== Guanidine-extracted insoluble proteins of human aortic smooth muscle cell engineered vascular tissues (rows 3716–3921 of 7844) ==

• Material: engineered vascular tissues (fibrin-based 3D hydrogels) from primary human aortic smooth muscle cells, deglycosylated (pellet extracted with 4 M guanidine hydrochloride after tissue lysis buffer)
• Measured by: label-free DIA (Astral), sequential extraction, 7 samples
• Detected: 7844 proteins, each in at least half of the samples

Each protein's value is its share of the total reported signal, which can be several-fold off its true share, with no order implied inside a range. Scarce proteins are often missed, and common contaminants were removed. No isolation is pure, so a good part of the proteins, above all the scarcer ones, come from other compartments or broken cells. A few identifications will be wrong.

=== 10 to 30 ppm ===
• A0ABB0MV19 (Small ribosomal subunit protein bS6m)
• A4GALT (Lactosylceramide 4-alpha-galactosyltransferase)	usual location: Golgi
• AARS2 (Alanine--tRNA ligase, mitochondrial)	usual location: mitochondrion
• ACOX2 (Peroxisomal acyl-coenzyme A oxidase 2)	usual location: peroxisome
• AFDN (Afadin)	usual location: cell junction and adherens junction
• AGPAT1 (1-acyl-sn-glycerol-3-phosphate acyltransferase alpha)	usual location: endoplasmic reticulum
• AIFM2 (Ferroptosis suppressor protein 1)	usual location: lipid droplet and cell membrane
• AK4 (Adenylate kinase 4, mitochondrial)	usual location: mitochondrion
• AK5 (Adenylate kinase isoenzyme 5)	usual location: cytoplasm
• ANKLE2 (Ankyrin repeat and LEM domain-containing protein 2)	usual location: endoplasmic reticulum
• APCS (Serum amyloid P-component)	usual location: secreted
• ARFRP1 (ADP-ribosylation factor-related protein 1)	usual location: Golgi
• ARHGAP24 (Rho GTPase-activating protein 24)	usual location: cytoplasm and cytoskeleton
• ARID5B (AT-rich interactive domain-containing protein 5B)	usual location: nucleus
• ARSB (Arylsulfatase B)	usual location: lysosome and cell surface
• ASCC1 (Activating signal cointegrator 1 complex subunit 1)	usual location: nucleus
• ATG5 (Autophagy protein 5)	usual location: cytoplasm and preautophagosomal structure membrane
• ATP6V1F (V-type proton ATPase subunit F)	usual location: cytoplasmic vesicle and secretory vesicle
• BABAM2 (BRISC and BRCA1-A complex member 2)	usual location: cytoplasm and nucleus
• BCAP31 (B-cell receptor-associated protein 31)	usual location: endoplasmic reticulum
• BCL2L13 (Bcl-2-like protein 13)	usual location: mitochondrion and nucleus
• BICD2 (Protein bicaudal D homolog 2)	usual location: Golgi and cytoplasm
• BMPER (BMP-binding endothelial regulator protein)	usual location: secreted
• BNIP1 (Vesicle transport protein SEC20)	usual location: endoplasmic reticulum and mitochondrion
• BRD4 (Bromodomain-containing protein 4)	usual location: nucleus and chromosome
• BTN2A1 (Butyrophilin subfamily 2 member A1)	usual location: membrane
• C1orf198 (Uncharacterized protein C1orf198)	usual location: cytoplasm
• CAMK1 (Calcium/calmodulin-dependent protein kinase type 1)	usual location: cytoplasm and nucleus
• CANT1 (Soluble calcium-activated nucleotidase 1)	usual location: endoplasmic reticulum and Golgi
• CBX8 (Chromobox protein homolog 8)	usual location: nucleus
• CCDC127 (Coiled-coil domain-containing protein 127)
• CCPG1 (Cell cycle progression protein 1)	usual location: cytoplasmic granule membrane
• CD151 (CD151 antigen)	usual location: cell membrane
• CHMP4A (Charged multivesicular body protein 4a)	usual location: cytoplasmic vesicle membrane and late endosome membrane
• CIR1 (Corepressor interacting with RBPJ 1)	usual location: nucleus and cytoplasm
• CLASP1 (CLIP-associating protein 1)	usual location: cytoplasm and cytoskeleton
• CNOT3 (CCR4-NOT transcription complex subunit 3)	usual location: cytoplasm and nucleus
• COLEC10 (Collectin-10)	usual location: secreted and Golgi
• COX5A (Cytochrome c oxidase subunit 5A, mitochondrial)	usual location: mitochondrion
• CPEB4 (Cytoplasmic polyadenylation element-binding protein 4)	usual location: cytoplasm and cell projection
• CTSO (Cathepsin O)	usual location: lysosome
• CWF19L1 (CWF19-like protein 1)
• DCK (Deoxycytidine kinase)	usual location: nucleus
• DCUN1D1 (DCN1-like protein 1)	usual location: nucleus and cytoplasm
• DDX41 (Probable ATP-dependent RNA helicase DDX41)	usual location: nucleus and cytoplasm
• DDX52 (Probable ATP-dependent RNA helicase DDX52)	usual location: nucleus and nucleolus
• DIMT1 (Dimethyladenosine transferase)	usual location: nucleus and nucleoplasm
• DIPK2A (Divergent protein kinase domain 2A)	usual location: cytoplasmic vesicle and copi-coated vesicle
• DLD (Dihydrolipoyl dehydrogenase, mitochondrial)	usual location: mitochondrion and nucleus
• DNAJB5 (DnaJ homolog subfamily B member 5)
• DNAJC7 (DnaJ homolog subfamily C member 7)	usual location: cytoplasm and nucleus
• DPYD (Dihydropyrimidine dehydrogenase [NADP(+)])	usual location: cytoplasm
• EHMT2 (Histone-lysine N-methyltransferase EHMT2)	usual location: nucleus and chromosome
• EXD2 (Exonuclease 3'-5' domain-containing protein 2)	usual location: mitochondrion and nucleus
• FAM50A (Protein FAM50A)	usual location: nucleus
• FARP2 (FERM, ARHGEF and pleckstrin domain-containing protein 2)
• FLYWCH2 (FLYWCH family member 2)
• GAMT (Guanidinoacetate N-methyltransferase)
• GEM (GTP-binding protein GEM)	usual location: cell membrane
• GMFB (Glia maturation factor beta)
• GOLIM4 (Golgi integral membrane protein 4)	usual location: Golgi and endosome membrane
• GPATCH8 (G patch domain-containing protein 8)
• GPR108 (Protein GPR108)	usual location: Golgi
• GTF3C4 (General transcription factor 3C polypeptide 4)	usual location: nucleus
• HAPLN1 (Hyaluronan and proteoglycan link protein 1)	usual location: secreted and extracellular space
• HDAC7 (Histone deacetylase 7)	usual location: nucleus and cytoplasm
• HDDC2 (5'-deoxynucleotidase HDDC2)
• HECTD3 (E3 ubiquitin-protein ligase HECTD3)	usual location: cytoplasm and perinuclear region
• HSD17B11 (Estradiol 17-beta-dehydrogenase 11)	usual location: endoplasmic reticulum and lipid droplet
• HTRA2 (Serine protease HTRA2, mitochondrial)	usual location: mitochondrion and endoplasmic reticulum
• ITGA1 (Integrin alpha-1)	usual location: membrane
• JMJD6 (Bifunctional arginine demethylase and lysyl-hydroxylase JMJD6)	usual location: nucleus and nucleoplasm
• KLF3 (Krueppel-like factor 3)	usual location: nucleus
• KLHDC4 (Kelch domain-containing protein 4)
• LARP4 (La-related protein 4)	usual location: cytoplasm and stress granule
• LCLAT1 (Lysocardiolipin acyltransferase 1)	usual location: endoplasmic reticulum
• LEMD2 (LEM domain-containing protein 2)	usual location: nucleus and cytoplasm
• LETMD1 (LETM1 domain-containing protein 1)	usual location: mitochondrion and nucleus
• LPCAT3 (Lysophospholipid acyltransferase 5)	usual location: endoplasmic reticulum
• LYPLAL1 (Lysophospholipase-like protein 1)	usual location: cytoplasm and cytosol
• LZTFL1 (Leucine zipper transcription factor-like protein 1)	usual location: cytoplasm
• MAEA (E3 ubiquitin-protein transferase MAEA)	usual location: cytoplasm and nucleus
• MARCHF5 (E3 ubiquitin-protein ligase MARCHF5)	usual location: mitochondrion
• MBNL2 (Muscleblind-like protein 2)	usual location: nucleus and cytoplasm
• MCM3 (DNA replication licensing factor MCM3)	usual location: nucleus and chromosome
• MCM3AP (Germinal-center associated nuclear protein)	usual location: nucleus and nuclear pore complex
• MDP1 (Magnesium-dependent phosphatase 1)
• MED17 (Mediator of RNA polymerase II transcription subunit 17)	usual location: nucleus
• MIB2 (E3 ubiquitin-protein ligase MIB2)	usual location: cytoplasm and endosome
• MMAB (Corrinoid adenosyltransferase MMAB)	usual location: mitochondrion
• MORC3 (MORC family CW-type zinc finger protein 3)	usual location: nucleus and nucleoplasm
• MPC2 (Mitochondrial pyruvate carrier 2)	usual location: mitochondrion
• MPDZ (Multiple PDZ domain protein)	usual location: cell membrane and apical cell membrane
• MPZL1 (Myelin protein zero-like protein 1)	usual location: membrane
• MRPL32 (Large ribosomal subunit protein bL32m)	usual location: mitochondrion
• MRPL51 (Large ribosomal subunit protein mL51)	usual location: mitochondrion
• MRPS18A (Large ribosomal subunit protein mL66)	usual location: mitochondrion
• MSH2 (DNA mismatch repair protein Msh2)	usual location: nucleus and chromosome
• MTPAP (Poly(A) RNA polymerase, mitochondrial)	usual location: cytoplasm and mitochondrion
• MYCBP2 (E3 ubiquitin-protein ligase MYCBP2)	usual location: nucleus and cell projection
• NAB1 (NGFI-A-binding protein 1)	usual location: nucleus
• NABP2 (SOSS complex subunit B1)	usual location: nucleus
• NAPRT (Nicotinate phosphoribosyltransferase)	usual location: cytoplasm and cytosol
• NDUFAF5 (Arginine-hydroxylase NDUFAF5, mitochondrial)	usual location: mitochondrion
• NEK6 (Serine/threonine-protein kinase Nek6)	usual location: cytoplasm and nucleus
• NELFA (Negative elongation factor A)	usual location: nucleus
• NOTCH3 (Neurogenic locus notch homolog protein 3)	usual location: cell membrane and nucleus
• NRF1 (Nuclear respiratory factor 1)	usual location: nucleus
• NTMT1 (N-terminal Xaa-Pro-Lys N-methyltransferase 1)	usual location: nucleus
• NTN4 (Netrin-4)	usual location: secreted and extracellular space
• NUB1 (NEDD8 ultimate buster 1)	usual location: nucleus
• NUBPL (Iron-sulfur cluster transfer protein NUBPL)	usual location: mitochondrion
• NUDT3 (Diphosphoinositol polyphosphate phosphohydrolase 1)	usual location: cytoplasm and nucleus
• OPA3 (Optic atrophy 3 protein)	usual location: mitochondrion
• ORM2 (Alpha-1-acid glycoprotein 2)	usual location: secreted
• ORMDL2 (ORM1-like protein 2)	usual location: endoplasmic reticulum
• OSTM1 (Osteopetrosis-associated transmembrane protein 1)	usual location: lysosome
• PAPOLA (Poly(A) polymerase alpha)	usual location: cytoplasm and nucleus
• PARN (Poly(A)-specific ribonuclease PARN)	usual location: nucleus and cytoplasm
• PARP10 (Protein mono-ADP-ribosyltransferase PARP10)	usual location: nucleus and nucleolus
• PARP14 (Protein mono-ADP-ribosyltransferase PARP14)	usual location: nucleus and cytoplasm
• PATL1 (Protein PAT1 homolog 1)	usual location: cytoplasm and p-body
• PBK (Lymphokine-activated killer T-cell-originated protein kinase)
• PDF (Peptide deformylase, mitochondrial)	usual location: mitochondrion
• PEF1 (Peflin)	usual location: cytoplasm and endoplasmic reticulum
• PHF6 (PHD finger protein 6)	usual location: nucleus and nucleolus
• PIEZO1 (Piezo-type mechanosensitive ion channel component 1)	usual location: endoplasmic reticulum and cell membrane
• PITPNM1 (Membrane-associated phosphatidylinositol transfer protein 1)	usual location: cytoplasm and Golgi
• PLSCR1 (Phospholipid scramblase 1)	usual location: cell membrane and nucleus
• PLXNA1 (Plexin-A1)	usual location: cell membrane
• POLR1E (DNA-directed RNA polymerase I subunit RPA49)	usual location: nucleus and nucleolus
• PPM1A (Protein phosphatase 1A)	usual location: nucleus and cytoplasm
• PREPL (Prolyl endopeptidase-like)	usual location: cytoplasm and cytosol
• PRPS2 (Ribose-phosphate pyrophosphokinase 2)
• PRXL2A (Peroxiredoxin-like 2A)	usual location: cytoplasm and secreted
• PSMB3 (Proteasome subunit beta type-3)	usual location: cytoplasm and nucleus
• PTPRM (Receptor-type tyrosine-protein phosphatase mu)	usual location: cell membrane
• PTPRS (Receptor-type tyrosine-protein phosphatase S)	usual location: cell membrane and cell projection
• PTRHD1 (Putative peptidyl-tRNA hydrolase PTRHD1)
• QRICH1 (Transcriptional regulator QRICH1)	usual location: nucleus and cytoplasm
• RAB3D (Ras-related protein Rab-3D)	usual location: cell membrane
• RANBP6 (Ran-binding protein 6)	usual location: cytoplasm and nucleus
• RBX1 (E3 ubiquitin-protein ligase RBX1)	usual location: cytoplasm and nucleus
• RFC1 (Replication factor C subunit 1)	usual location: nucleus
• RFC4 (Replication factor C subunit 4)	usual location: nucleus
• RHBDF1 (Inactive rhomboid protein 1)	usual location: endoplasmic reticulum and Golgi
• RIOK2 (Serine/threonine-protein kinase RIO2)	usual location: cytoplasm
• RIOK3 (Serine/threonine-protein kinase RIO3)	usual location: cytoplasm
• RNASEL (2-5A-dependent ribonuclease)	usual location: cytoplasm and mitochondrion
• RNF114 (E3 ubiquitin-protein ligase RNF114)	usual location: cytoplasm and nucleus
• RNF214 (RING finger protein 214)
• RNF31 (E3 ubiquitin-protein ligase RNF31)	usual location: cytoplasm
• RPS6KA4 (Ribosomal protein S6 kinase alpha-4)	usual location: nucleus
• RRP7A (Ribosomal RNA-processing protein 7 homolog A)	usual location: nucleus and nucleolus
• SDE2 (Splicing regulator SDE2)	usual location: nucleus and cytoplasm
• SHMT1 (Serine hydroxymethyltransferase, cytosolic)	usual location: cytoplasm
• SLC20A1 (Sodium-dependent phosphate transporter 1)	usual location: cell membrane
• SLC20A2 (Sodium-dependent phosphate transporter 2)	usual location: cell membrane and apical cell membrane
• SLC30A7 (Zinc transporter 7)	usual location: Golgi and cytoplasmic vesicle
• SLC39A10 (Zinc transporter ZIP10)	usual location: cell membrane and apical cell membrane
• SMNDC1 (Survival of motor neuron-related-splicing factor 30)	usual location: nucleus and cajal body
• SMYD3 (Histone-lysine N-methyltransferase SMYD3)	usual location: cytoplasm and nucleus
• SNAP29 (Synaptosomal-associated protein 29)	usual location: cytoplasm and Golgi
• SNX29 (Sorting nexin-29)
• SNX7 (Sorting nexin-7)	usual location: early endosome membrane
• SRCAP (Helicase SRCAP)	usual location: nucleus
• TBC1D10B (TBC1 domain family member 10B)	usual location: cytoplasm and cell membrane
• TBC1D8B (TBC1 domain family member 8B)	usual location: cytoplasm and cytosol
• TBCA (Tubulin-specific chaperone A)	usual location: cytoplasm and cytoskeleton
• TBCC (Tubulin-specific chaperone C)	usual location: cytoplasm
• TCAF1 (TRPM8 channel-associated factor 1)	usual location: cell membrane
• TGFB2 (Transforming growth factor beta-2 proprotein)	usual location: secreted and extracellular space
• THEM6 (Protein THEM6)	usual location: secreted
• THUMPD1 (THUMP domain-containing protein 1)
• THUMPD3 (tRNA (guanine(6)-N(2))-methyltransferase THUMP3)	usual location: cytoplasm
• TIMM23 (Mitochondrial import inner membrane translocase subunit Tim23)	usual location: mitochondrion
• TMEM104 (Transmembrane protein 104)	usual location: membrane
• TMEM205 (Transmembrane protein 205)	usual location: membrane
• TMEM63A (Mechanosensitive cation channel TMEM63A)	usual location: lysosome and early endosome membrane
• TMEM87B (Transmembrane protein 87B)	usual location: Golgi
• TOM1L2 (TOM1-like protein 2)
• TPD52L2 (Tumor protein D54)
• TRAPPC6B (Trafficking protein particle complex subunit 6B)	usual location: Golgi and endoplasmic reticulum
• TRAPPC9 (Trafficking protein particle complex subunit 9)	usual location: Golgi and endoplasmic reticulum
• TRIM14 (Tripartite motif-containing protein 14)	usual location: mitochondrion and cytoplasmic vesicle
• TRIM2 (Tripartite motif-containing protein 2)	usual location: cytoplasm
• TRO (Trophinin)
• TSSC4 (U5 small nuclear ribonucleoprotein TSSC4)	usual location: nucleus and cytoplasm
• TTC28 (Tetratricopeptide repeat protein 28)	usual location: cytoplasm and cytoskeleton
• TUT7 (Terminal uridylyltransferase 7)	usual location: cytoplasm
• UBE2Q1 (Ubiquitin-conjugating enzyme E2 Q1)	usual location: nucleus and cell projection
• UBP1 (Upstream-binding protein 1)	usual location: nucleus
• UFSP2 (Ufm1-specific protease 2)	usual location: endoplasmic reticulum and cytoplasm
• VAMP2 (Vesicle-associated membrane protein 2)	usual location: cytoplasmic vesicle and secretory vesicle
• VKORC1L1 (Vitamin K epoxide reductase complex subunit 1-like protein 1)	usual location: endoplasmic reticulum
• VPS28 (Vacuolar protein sorting-associated protein 28 homolog)	usual location: cell membrane and late endosome membrane
• WAPL (Wings apart-like protein homolog)	usual location: nucleus and chromosome
• WDFY2 (WD repeat and FYVE domain-containing protein 2)	usual location: endosome and early endosome
• WDR47 (WD repeat-containing protein 47)	usual location: cytoplasm and cytoskeleton
• WDR70 (WD repeat-containing protein 70)
• WIZ (Protein Wiz)	usual location: nucleus
• ZBTB20 (Zinc finger and BTB domain-containing protein 20)	usual location: nucleus
• ZBTB47 (Zinc finger and BTB domain-containing protein 47)	usual location: nucleus
• ZFYVE26 (Zinc finger FYVE domain-containing protein 26)	usual location: cytoplasm and cytoskeleton
• ZHX2 (Zinc fingers and homeoboxes protein 2)	usual location: nucleus
• ZNF281 (Zinc finger protein 281)	usual location: nucleus